Title: UBE2I – SUMO-conjugating enzyme UBC9, Homo sapiens [P63279] (entries 1 to 257 of 1031)

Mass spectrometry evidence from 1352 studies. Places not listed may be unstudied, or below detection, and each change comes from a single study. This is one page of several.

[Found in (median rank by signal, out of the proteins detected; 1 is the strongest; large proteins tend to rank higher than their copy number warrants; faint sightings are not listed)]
HCC1937 cells | rank 44 of 4100 (1 study)
neurons | rank 130 of 5800 (1 study)
double-positive cells | rank 140 of 5800 (1 study)
mobilized peripheral blood CD34+ cells | rank 190 of 8300 (1 study)
lymphoma cell lines | rank 200 of 9100 (1 study)
lung endothelial cells | rank 200 of 8500 (1 study)
brain endothelial cells | rank 200 of 8500 (1 study)
head and neck squamous cell carcinoma tumor | rank 200 of 9200 (1 study)
cardiac endothelial cells | rank 200 of 8400 (1 study)
telencephalic organoids | rank 170 of 5900 (1 study)
HEK293A cells | rank 150 of 4400 (1 study)
kidney endothelial cells | rank 220 of 8500 (1 study)
leukemic stem/progenitor cells | rank 210 of 7800 (1 study)
MDA-MB-415 cells | rank 150 of 4000 (1 study)
liver endothelial cells | rank 220 of 8400 (1 study)
blood outgrowth endothelial cells | rank 230 of 8300 (1 study)
HD-MB03 cells | rank 180 of 4300 (2 studies, 66 to 300)
H441 cells | rank 250 of 7600 (3 studies, 180 to 1300)
HCT-15 cells | rank 220 of 5900 (2 studies, 13 to 430)
MFM223 and MDA-MB-231 cells | rank 260 of 6900 (1 study)
iPSC-derived dopaminergic neurons | rank 310 of 8800 (1 study)
iPSC-derived midbrain progenitor cells | rank 280 of 6700 (1 study)
OPM-2 cells | rank 320 of 8100 (1 study)
RC-K8 cells | rank 320 of 7800 (1 study)
ACH-3P cells | rank 180 of 2600 (1 study)
KM12SM cells | rank 300 of 6700 (1 study)
MAST109 cells | rank 360 of 8700 (1 study)
HEK293 Flp-In cells | rank 360 of 8400 (1 study)
HMy2.C1R cells | rank 360 of 7700 (1 study)
hESC-derived organoids | rank 340 of 7200 (1 study)
iPSC-derived cardiomyocyte differentiation culture | rank 280 of 4400 (1 study)
naive B cells | rank 240 of 3300 (2 studies, 220 to 280)
skin tumor | rank 350 of 6500 (1 study)
patient-derived glioblastoma cells | rank 280 of 4100 (1 study)
Merkel cell carcinoma xenograft tumor (Homo sapiens with Mus musculus) | rank 460 of 11000 (1 study)
PNT1A cells | rank 330 of 5300 (1 study)
Jurkat cells | rank 340 of 5600 (19 studies, middle half 220 to 590)
naive T cells | rank 340 of 5400 (1 study)
NCI-H660 cells | rank 450 of 9500 (1 study)
OCI cells | rank 250 of 2900 (1 study)
JHOC-5 cells | rank 380 of 6900 (2 studies, 320 to 440)
Mast97 cells | rank 430 of 8700 (1 study)
Flp-In 293 cells | rank 430 of 7700 (1 study)
KM12C cells | rank 400 of 6800 (1 study)
LPS141 cells | rank 410 of 6600 (1 study)
pluripotent stem cell-derived neurons | rank 320 of 4100 (1 study)
neural progenitor cells | rank 380 of 5700 (5 studies, 150 to 880)
brain organoids (Homo sapiens with Oropouche virus) | rank 370 of 5200 (1 study)
EBC-1 cells | rank 360 of 5000 (2 studies, 270 to 460)
KCNR cells | rank 480 of 8700 (1 study)
SK-N-BE(2) cells | rank 420 of 6600 (2 studies, 180 to 650)
chronic lymphocytic leukemia cells | rank 320 of 3800 (3 studies, 140 to 410)
SCaBER cells | rank 380 of 5400 (1 study)
pelvis | rank 380 of 5400 (1 study)
endothelial colony forming cells | rank 490 of 8300 (1 study)
MV4-11 cells | rank 430 of 6300 (6 studies, 190 to 780)
SK-MEL-2 cells | rank 440 of 6600 (1 study)
bone marrow | rank 350 of 3800 (2 studies, 300 to 390)
A549-ACE2 cells (Homo sapiens with Severe acute respiratory syndrome-related coronavirus) | rank 420 of 5700 (1 study)
memory T cells | rank 420 of 5500 (1 study)
LP-1 cells | rank 520 of 8100 (1 study)
prostate cancer cells | rank 530 of 8400 (2 studies, 300 to 760)
HK-2 cells | rank 390 of 4600 (2 studies, 270 to 520)
neural stem cells | rank 540 of 8400 (2 studies, 190 to 880)
HEL cells | rank 430 of 5500 (1 study)
vertebra | rank 450 of 5700 (1 study)
SCC-25 cells | rank 340 of 3300 (1 study)
H1299 cells | rank 520 of 7300 (3 studies, 210 to 760)
SK-N-BE(2)-C cells | rank 420 of 4700 (1 study)
lung adenocarcinoma cells | rank 510 of 7100 (2 studies, 440 to 590)
HMEC-1 cells | rank 350 of 3300 (1 study)
AML cells | rank 470 of 5800 (4 studies, 210 to 1400)
trophectoderm-like cells | rank 580 of 8600 (1 study)
SH-SY5Y cells | rank 520 of 7100 (15 studies, middle half 430 to 810)
SU-DIPGXIII cells | rank 320 of 2600 (1 study)
medulloblastoma tumor | rank 570 of 8300 (1 study)
OVCAR-8 cells | rank 490 of 6000 (3 studies, 450 to 970)
IGROV1 cells | rank 450 of 5200 (1 study)
pancreatic cancer cells | rank 500 of 6300 (3 studies, 440 to 1700)
gastric tumor tissue immune cells | rank 260 of 1600 (1 study)
IMR-32 cells | rank 360 of 3200 (1 study)
NT2 cells | rank 500 of 6100 (2 studies, 400 to 590)
MKL-1 cells (Homo sapiens with Merkel cell polyomavirus) | rank 400 of 3900 (1 study)
BT-474 cells | rank 490 of 5800 (4 studies, 400 to 1200)
Ramos cells | rank 440 of 4500 (5 studies, 250 to 750)
HSC-6 cells | rank 370 of 3200 (1 study)
peripheral blood leukocytes | rank 420 of 4100 (1 study)
SaOS-2 cells | rank 480 of 5400 (2 studies, 260 to 700)
A1847 cells | rank 440 of 4400 (1 study)
HT-29 cells | rank 560 of 7100 (6 studies, 320 to 3500)
HMC3 cells | rank 590 of 8100 (2 studies, 480 to 700)
RPMI-8226 cells | rank 460 of 4900 (3 studies, 200 to 1100)
tumor interstitial fluid | rank 320 of 2200 (1 study)
OCI-AML2 cells | rank 480 of 5200 (2 studies, 370 to 600)
U-87 MG cells | rank 570 of 7400 (3 studies, 460 to 1100)
CD4+ CAR-T cells | rank 480 of 5100 (1 study)
medulloblastoma | rank 590 of 7700 (2 studies, 550 to 630)
stem cell-derived islets | rank 470 of 4700 (1 study)
EA.hy926 cells | rank 610 of 7900 (2 studies, 580 to 630)
CD3+ T cells | rank 380 of 3100 (1 study)
aortic smooth muscle cells | rank 500 of 5300 (1 study)
Huh7 xenograft tumor (Homo sapiens with Mus musculus) | rank 460 of 4400 (1 study)
conventional CD4+ T cells | rank 380 of 3000 (1 study)
HFFF-TERT fibroblasts (Homo sapiens with human cytomegalovirus) | rank 530 of 5800 (1 study)
A549-ACE2 cells (Homo sapiens with Severe acute respiratory syndrome coronavirus 2) | rank 530 of 5700 (3 studies, 420 to 3500)
myotubes | rank 490 of 4800 (1 study)
SNU-387 cells | rank 560 of 6300 (2 studies, 370 to 750)
SW620 cells | rank 500 of 5000 (6 studies, 200 to 1300)
A549-ACE2 cells | rank 540 of 5700 (3 studies, 480 to 3400)
MRC-5 cells | rank 420 of 3500 (1 study)
iPS cells | rank 410 of 3400 (5 studies, 320 to 480)
A431 cells | rank 560 of 6200 (4 studies, 200 to 4500)
lung microvascular endothelial cells | rank 490 of 4600 (1 study)
MM.1S cells | rank 540 of 5600 (8 studies, middle half 490 to 700)
LM3 cells | rank 520 of 5300 (1 study)
blood serum | rank 260 of 1300 (1 study)
neuroblastoma cells | rank 380 of 2700 (2 studies, 270 to 490)
thymus | rank 400 of 3100 (1 study)
choroid plexus organoids | rank 580 of 6300 (1 study)
regulatory T cells | rank 410 of 3100 (1 study)
KARPAS-45 cells | rank 430 of 3400 (1 study)
A549 cells (Homo sapiens with Influenza A virus) | rank 630 of 7100 (4 studies, 510 to 2100)
trigeminal ganglion | rank 360 of 2300 (1 study)
BE(2)-C cells | rank 550 of 5400 (2 studies, 360 to 750)
articular chondrocytes | rank 640 of 7200 (1 study)
LUHMES cells | rank 520 of 4700 (2 studies, 420 to 620)
skin-derived mast cells | rank 480 of 4100 (1 study)
liver metastasis | rank 640 of 7000 (1 study)
iPSC-derived myoblasts | rank 580 of 5700 (1 study)
SW480 cells | rank 620 of 6500 (9 studies, middle half 270 to 760)
PC-3 cells | rank 630 of 6600 (8 studies, middle half 490 to 990)
pancreatic duct-like organoids | rank 550 of 5200 (2 studies, 490 to 620)
teratoma | rank 450 of 3400 (1 study)
BeWo b30 cells | rank 490 of 4000 (1 study)
VL-17A cells | rank 610 of 6100 (1 study)
OCI-AML5 cells | rank 600 of 5900 (1 study)
KURAMOCHI cells | rank 560 of 5100 (1 study)
prostate cancer organoids | rank 660 of 7100 (1 study)
22Rv1 cells | rank 560 of 5100 (9 studies, middle half 420 to 680)
CD4+CCR6+ T cells | rank 560 of 5000 (1 study)
OCI-AML3 cells | rank 520 of 4300 (3 studies, 330 to 700)
HEK293 cells | rank 610 of 5900 (47 studies, middle half 450 to 890)
CD8+ CAR-T cells | rank 640 of 6400 (1 study)
LGG275 astrocytoma cells | rank 580 of 5300 (1 study)
epidermis of skin equivalent | rank 490 of 3700 (1 study)
HK-2 cells (Homo sapiens with Severe acute respiratory syndrome coronavirus 2) | rank 530 of 4300 (1 study)
Panc 10.05 cells | rank 600 of 5500 (1 study)
VCaP cells | rank 640 of 6300 (2 studies, 430 to 860)
H460 cells | rank 560 of 4800 (2 studies, 250 to 880)
cultured cancer cells | rank 750 of 8300 (1 study)
RS4;11 cells | rank 630 of 5800 (1 study)
HUVEC | rank 650 of 6300 (6 studies, 160 to 950)
aortic endothelial cells | rank 650 of 6100 (2 studies, 190 to 1100)
induced regulatory T cells | rank 490 of 3500 (1 study)
A375R cells | rank 630 of 5600 (1 study)
QBI-293 cells | rank 700 of 7000 (1 study)
enteroids | rank 670 of 6300 (1 study)
HaCaT cells (Homo sapiens with Human alphaherpesvirus 1) | rank 640 of 5800 (1 study)
induced pluripotent stem cells | rank 690 of 6700 (19 studies, middle half 560 to 920)
iPSC-derived cardiac cells | rank 710 of 6800 (1 study)
Panc-1 cells | rank 640 of 5600 (8 studies, middle half 480 to 840)
ME-1 cells | rank 650 of 5800 (1 study)
HEK293T cells (Homo sapiens with Severe acute respiratory syndrome coronavirus 2) | rank 620 of 5200 (1 study)
SK-N-BE(2) cells (Homo sapiens with Human alphaherpesvirus 3) | rank 640 of 5600 (1 study)
SET-2 cells | rank 660 of 5900 (1 study)
JeKo-1 cells | rank 650 of 5500 (1 study)
PL-21 cells | rank 660 of 5700 (1 study)
HGEK-16 gingival keratinocytes (Homo sapiens with Aggregatibacter aphrophilus) | rank 500 of 3300 (1 study)
Mono-Mac-6 cells | rank 680 of 6000 (1 study)
SD-1 cells | rank 660 of 5700 (1 study)
skin fibroblasts | rank 590 of 4500 (6 studies, 490 to 1200)
ES-2 cells | rank 610 of 4800 (1 study)
PLB-985 cells | rank 690 of 5900 (1 study)
SUP-T1 cells | rank 460 of 2700 (2 studies, 240 to 680)
AGS cells | rank 650 of 5300 (3 studies, 470 to 680)
pancreatic cancer cell lines | rank 530 of 3500 (1 study)
liver sinusoidal endothelial cells | rank 740 of 6800 (1 study)
colon cancer cells | rank 700 of 6100 (1 study)
HGEK-16 gingival keratinocytes (Homo sapiens with Aggregatibacter aphrophilus with Aggregatibacter actinomycetemcomitans) | rank 520 of 3300 (1 study)
SiHa cells (Homo sapiens with Human papillomavirus type 16) | rank 570 of 3900 (1 study)
PSN1 cells | rank 860 of 8900 (1 study)
RD cells | rank 800 of 7700 (2 studies, 410 to 1200)
HGEK-16 gingival keratinocytes | rank 510 of 3100 (1 study)
HAP1 cells | rank 770 of 7000 (12 studies, middle half 490 to 1100)
SKOV3-IP1 cells | rank 730 of 6300 (1 study)
mammary xenograft tumor (Homo sapiens with Mus musculus) | rank 830 of 8100 (1 study)
SK-OV-3 cells | rank 580 of 3900 (5 studies, 480 to 1100)
NLF cells | rank 550 of 3600 (1 study)
IMR-90 cells | rank 850 of 8500 (1 study)
KGN cells | rank 590 of 4100 (3 studies, 480 to 900)
ALL-SIL cells | rank 540 of 3300 (1 study)
BxPC-3 cells | rank 540 of 3300 (3 studies, 540 to 920)
iPSC-derived cardiomyocytes | rank 720 of 6000 (7 studies, 450 to 1200)
AC16 cells (Homo sapiens with Severe acute respiratory syndrome coronavirus 2) | rank 620 of 4400 (1 study)
143B cells | rank 630 of 4500 (1 study)
NBL-S cells | rank 590 of 3900 (1 study)
kidney organoids | rank 590 of 3800 (2 studies, 420 to 760)
jejunal enteroids | rank 780 of 6700 (1 study)
NCI-H2030 cells | rank 710 of 5600 (2 studies, 570 to 850)
K562 cells | rank 730 of 5900 (22 studies, middle half 480 to 1100)
blood | rank 560 of 3400 (1 study)
AsPC-1 cells | rank 600 of 4000 (3 studies, 530 to 880)
Ewing sarcoma cells | rank 820 of 7300 (1 study)
SIG-M5 cells | rank 730 of 5800 (1 study)
Huh7 cells | rank 800 of 7000 (10 studies, middle half 720 to 1100)
MelJuSo cells | rank 680 of 5000 (2 studies, 490 to 880)
SeAx cells | rank 570 of 3500 (1 study)
SUM159PT cells | rank 720 of 5600 (5 studies, 320 to 1300)
HaCaT cells | rank 610 of 3900 (7 studies, 450 to 930)
coronary artery endothelial cells | rank 610 of 3900 (4 studies, 200 to 1200)
PEER cells | rank 560 of 3400 (1 study)
pancreatic stellate cells | rank 500 of 2600 (2 studies, 420 to 580)
cultured breast cell line | rank 820 of 6900 (1 study)
WaGa cells (Homo sapiens with Merkel cell polyomavirus) | rank 630 of 4200 (1 study)
HBEC3-KT cells | rank 670 of 4600 (1 study)
cultured adipocytes | rank 760 of 6000 (1 study)
UT-7 cells | rank 760 of 5900 (1 study)
A375 cells | rank 740 of 5600 (16 studies, middle half 540 to 1100)
HEK293T cells | rank 720 of 5300 (45 studies, middle half 460 to 1200)
OVSAHO cells | rank 700 of 5000 (1 study)
2102Ep cells | rank 560 of 3200 (1 study)
cerebral organoids | rank 730 of 5400 (9 studies, middle half 460 to 810)
cancer-associated fibroblasts | rank 830 of 6700 (2 studies, 300 to 1400)
ChiPS4 cells | rank 630 of 3900 (1 study)
A2780 cells | rank 790 of 6100 (4 studies, 540 to 940)
MM6 cells | rank 780 of 5900 (1 study)
KG-1a cells | rank 790 of 6000 (1 study)
umbilical vein endothelial cells | rank 740 of 5400 (5 studies, 500 to 1400)
CD8+ T cells | rank 500 of 2400 (4 studies, 310 to 670)
melanoma | rank 870 of 7300 (3 studies, 460 to 960)
activated CD4+ T cells | rank 600 of 3400 (1 study)
SK-N-SH cells (Homo sapiens with Severe acute respiratory syndrome coronavirus 2) | rank 700 of 4600 (1 study)
KG-1 cells | rank 790 of 6000 (1 study)
SU.86.86 cells | rank 910 of 7900 (1 study)
umbilical cord blood | rank 480 of 2200 (1 study)
NB4 cells | rank 720 of 4900 (2 studies, 560 to 890)
MEG-01 cells | rank 880 of 7300 (2 studies, 370 to 1400)
MCF-7 cells | rank 700 of 4600 (30 studies, middle half 480 to 1100)
neural stem cell spheroids | rank 530 of 2600 (1 study)
ventricular zone | rank 520 of 2600 (1 study)
intestinal epithelial cell monolayers | rank 760 of 5500 (1 study)
peripheral blood mononuclear cells | rank 800 of 5900 (5 studies, 400 to 1600)
WPMY-1 cells | rank 580 of 3100 (1 study)
ML-2 cells | rank 790 of 5800 (1 study)
T47D cells | rank 680 of 4300 (8 studies, middle half 480 to 810)
CCRF-CEM cells | rank 630 of 3600 (1 study)
colorectal cancer organoids | rank 710 of 4600 (4 studies, 520 to 1700)
SKM-1 cells | rank 810 of 6000 (1 study)
U2OS cells | rank 740 of 5000 (19 studies, middle half 540 to 1400)
CD4+ T cells | rank 750 of 5200 (4 studies, 650 to 850)
stem cell-derived cardiomyocyte aggregates | rank 660 of 4000 (1 study)
BEAS-2B cells | rank 750 of 5100 (2 studies, 230 to 1300)
EOL-1 cells | rank 800 of 5900 (1 study)
DAOY cells | rank 810 of 5900 (2 studies, 720 to 900)
cortical plate | rank 540 of 2600 (1 study)
frontal lobe | rank 580 of 3000 (1 study)
skin organoid epidermis | rank 890 of 7100 (1 study)